Title: Mus musculus Histone H1.9 (H1-9)

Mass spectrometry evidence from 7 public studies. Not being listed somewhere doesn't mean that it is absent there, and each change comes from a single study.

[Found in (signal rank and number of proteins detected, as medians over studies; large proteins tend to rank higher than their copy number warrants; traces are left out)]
* testis; #1200 of 5500 (4 studies, 1000 to 3000)
* round spermatids; #1700 of 6100 (2 studies, 1200 to 2200)

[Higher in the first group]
* round spermatids vs late diplotene spermatocytes [sorted male germ cells from mouse testis]: 33-fold (n=3)
* zygotene vs leptotene spermatocytes [sorted male germ cells from mouse testis]: 6.3-fold (n=3)

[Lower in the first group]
* early pachytene vs zygotene spermatocytes [sorted male germ cells from mouse testis]: 2.1-fold (n=3)
* Mov10l1 conditional knockout vs littermate control [testes of adult mice]: 72-fold (n=5)
* NHWD870 (4 mg/kg, 3 weeks) vs untreated [testis of six-week-old male C57 mice]: 2-fold (n=3)